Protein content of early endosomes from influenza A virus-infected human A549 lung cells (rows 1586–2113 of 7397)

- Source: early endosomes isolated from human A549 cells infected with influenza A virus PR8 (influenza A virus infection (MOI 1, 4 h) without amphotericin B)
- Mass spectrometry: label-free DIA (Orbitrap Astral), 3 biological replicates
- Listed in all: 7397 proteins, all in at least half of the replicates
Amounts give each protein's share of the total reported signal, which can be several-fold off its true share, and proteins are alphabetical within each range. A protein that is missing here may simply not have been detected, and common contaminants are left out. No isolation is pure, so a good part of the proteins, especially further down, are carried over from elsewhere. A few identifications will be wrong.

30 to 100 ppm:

- ABCD4
- ABCF1
- ABCF2
- ABHD14B
- ACO1
- ACP1
- ACTN2
- ACVR1
- ADSS2
- AGR2
- AGTRAP
- ALDH2
- ALG1
- ALG2
- ALG5
- ALG9
- ALYREF
- AMFR
- ANKFY1
- ANKLE2
- ANKRD27
- ANP32A
- ANXA11
- ANXA13
- ANXA7
- AP1M1
- AP1S1
- AP3B1
- APEH
- APH1A
- APOD
- APOL2
- ARB2A
- ARHGAP1
- ARHGAP21
- ARHGEF11
- ARRDC1
- ARSL
- ARVCF
- ATAD1
- ATP5F1C
- ATP5PO
- ATP6V1C1
- ATP6V1F
- ATP9A
- AVL9
- B3GNT2
- B3KW93, Sodium/potassium-transporting ATPase subunit alpha
- B4GALT7
- B7Z5V6, Lysosomal alpha-glucosidase
- B9D1
- BACE2
- BAX
- BLOC1S1
- BMPR1A
- BMPR2
- BSCL2
- C17orf75
- C1GALT1C1
- C1orf159
- CAB39
- CAPN1
- CAPN5
- CAPRIN1
- CAPZA2
- CARS1
- CCAR2
- CCDC47
- CCDC88B
- CCPG1
- CD320
- CD38
- CD9
- CDC42BPA
- CDC5L
- CDK2
- CDK5
- CDK5RAP3
- CFAP20
- CHIC2
- CHID1
- CHMP3
- CHST3
- CHSY1
- CKMT1A
- CLCC1
- CLCN3
- CLCN4
- CLCN6
- CLDN2
- CLDN23
- CLIP1
- CLMN
- CLSTN1
- CLTA
- CMIP
- CMTM6
- CNNM1
- COG4
- COL18A1
- COMMD4
- COMMD5
- COX7A2
- CRIM1
- CRTAP
- CSNK1A1
- CSNK2A1
- CTDNEP1
- CTNNA2
- CTSH
- CYB5R1
- CYBRD1
- CYCS
- CYFIP2
- DAB2
- DCAKD
- DCN
- DDB1
- DDX21
- DDX23
- DDX39A
- DDX46
- DDX6
- DECR1
- DECR2
- DENND10
- DGKA
- DIMT1
- DKFZp686A04130
- DLGAP4
- DNAJA1
- DNAJA2
- DNAJB14
- DNPEP
- DOCK10
- DOCK7
- DTNB
- DTYMK
- EEF1E1
- EIF2B2
- EIF3F
- EIF3G
- EIF3J
- EIF4G1
- EIF5B
- EIF6
- ELFN2
- ELOB
- ELOC
- EMC4
- EMC7
- EMC8
- ENDOD1
- ENO3
- EPB41L5
- ERBB2
- ERC1
- ERG28
- ESD
- ETFB
- EVPL
- EXOC6
- EXTL2
- FAM241B
- FAM3A
- FDFT1
- FEN1
- FGF2
- FGFR1OP2
- FIBP
- FKBP8
- FRK
- FRRS1
- FSTL1
- FUCA1
- GALNS
- GCNT3
- GDI1
- GEMIN5
- GET3
- GHITM
- GINM1
- GLO1
- GNPDA1
- GNPTAB
- GOLGA7B
- GOPC
- GOT2
- GPAT4
- GPC6
- GPRIN1
- GSK3A
- GSPT1
- GTF2I
- HACD2
- HACL1
- HDGF
- HERPUD2
- HIF1AN
- HLA-B
- HLA-C
- HMGA1
- HMGB1
- HMGCS1
- HNRNPA0
- HNRNPH1
- HNRNPL
- HNRNPUL1
- HPRT1
- HSD17B11
- HSPA13
- HSPB1
- HSPG2
- IDH2
- IFNGR1
- IGFBP3
- IGL@
- IL13RA1
- IL18
- IL18R1
- IL6ST
- IMMT
- INSR
- IPO4
- IPO5
- IQSEC2
- ITSN2
- JAM3
- KHDRBS1
- KIAA0528
- KIAA2013
- KIF16B
- KLK11
- KRIT1
- KYNU
- LAMP2
- LAMTOR2
- LARP1
- LDAH
- LEMD2
- LGR4
- LIN7A
- LOC128706665
- LPCAT2
- LPGAT1
- LPP
- LRP6
- LRP8
- LRRC47
- LRRC8D
- LSM12
- LUZP1
- LZTS2
- MAN2A2
- MANBA
- MAOA
- MAP1LC3B2/MAP1LC3B
- MAT2B
- MATR3
- MAVS
- MBP
- MBTPS1
- MCAM
- MCM3
- MEAK7
- MEMO1
- METAP2
- METTL9
- MFGE8
- MFSD6
- MFSD8
- MIA2
- MIA3
- MINPP1
- MKI67
- MMGT1
- MOSPD2
- MPP2
- MRPL12
- MST1R
- MTOR
- MYBBP1A
- MYL10
- MYLK
- MYO6
- MYORG
- NBAS
- NCBP1
- NDUFA4
- NEBL
- NEDD4L
- NENF
- NEXN
- NF2
- NIPA2
- NMT1
- NOB1
- NOP56
- NSDHL
- NUDC
- NUDT21
- NUDT5
- NUP155
- ODR4
- ORAI2
- ORMDL1
- OS9
- OSMR
- P4HA1
- PABPC4
- PACSIN2
- PAK4
- PARP4
- PATJ
- PAWR
- PCMT1
- PDCD10
- PDCD5
- PDIA5
- PDXK
- PEPD
- PFDN2
- PFDN6
- PFKM
- PGAM5
- PGLS
- PGM1
- PIGK
- PIGS
- PIK3R1
- PIP5K1A
- PKP1
- PLA2G4A
- PLAUR
- PLBD1
- PLCB4
- PLCH1
- PLEKHA5
- PLEKHA7
- PLIN3
- PLPP3
- PLXNB1
- PMEPA1
- PNP
- POGLUT1
- PPAT
- PPFIBP1
- PPME1
- PPP1CB
- PPP1CC
- PPP2R2A
- PPP3R1
- PRKAR2A
- PRKCA
- PRKD2
- PRMT5
- PRPF31
- PRPS1
- PRRC2C
- PRSS23
- PSMB4
- PSMB7
- PSMB9
- PSMC6
- PSMD1
- PSMD8
- PTBP1
- PTDSS2
- PTGS2
- PTPN13
- PTPN23
- PTPRE
- PTPRG
- PTPRM
- PTPRS
- Q86X69, Paraoxonase
- QARS1
- RAB22A
- RABL3
- RAC3
- RAE1
- RASAL2
- RBMX
- RECQL
- RELL1
- RFC2
- RGP1
- RGS20
- RHBDF2
- RHEB
- RHOC
- RHPN2
- RNASET2
- RNF11
- ROR1
- RPL36A
- RRAGA
- RRAGC
- RXYLT1
- SAMHD1
- SBDS
- SCYL2
- SEC62
- SEC63
- SEMA4B
- SEMA4C
- SEPTIN10
- SEPTIN11
- SERBP1
- SERPINB9
- SET
- SF3A3
- SF3B4
- SGCB
- SHANK2
- SHMT2
- SIPA1L3
- SLC19A2
- SLC20A2
- SLC33A1
- SLC35A1
- SLC35C1
- SLC38A7
- SLC39A1
- SLC39A11
- SLC41A2
- SLC47A1
- SLC6A14
- SLC6A8
- SLC6A9
- SNAP25
- SNAP29
- SNRNP200
- SNRNP70
- SNRPA1
- SNRPGP15/SNRPG
- SNX5
- SORD
- SORL1
- SPAG9
- SPPL2B
- SPR
- SPRYD7
- SPTBN2
- SQLE
- SREBF2
- SRP54
- SRP68
- ST3GAL1
- ST3GAL2
- STIM1
- STK26
- STOML2
- STRN3
- STX12
- STX16
- SYNE2
- TAOK1
- TAP1
- TAP2
- TBC1D10B
- TBC1D15
- TBC1D23
- TBCB
- TC2N
- TCERG1
- TGFBR2
- TGFBR3
- THRAP3
- TIMM13
- TLCD1
- TMCO3
- TMEM132A
- TMEM14C
- TMEM214
- TMEM230
- TMEM268
- TMEM63A
- TMEM9
- TMOD3
- TNPO1
- TOR1AIP1
- TOR1AIP2
- TP53I3
- TPBG
- TPCN2
- TPP2
- TPT1
- TRAPPC2L
- TRAPPC3
- TRIM47
- TRIQK
- TSN
- TSPAN14
- TTC1
- TTC7B
- TWF2
- U2AF2
- UACA
- UBA2
- UBAC2
- UBE2L3
- UFD1
- USO1
- USP10
- USP24
- USP6NL
- USP7
- USP8
- VARS1
- VASP
- VMA12
- VPS16
- VPS39
- VPS41
- VPS4A
- WASH
- WDR48
- WLS
- WWOX
- XPO1
- XPOT
- XXYLT1
- YIF1B
- ZDHHC18
- ZDHHC3
- ZDHHC7
- ZW10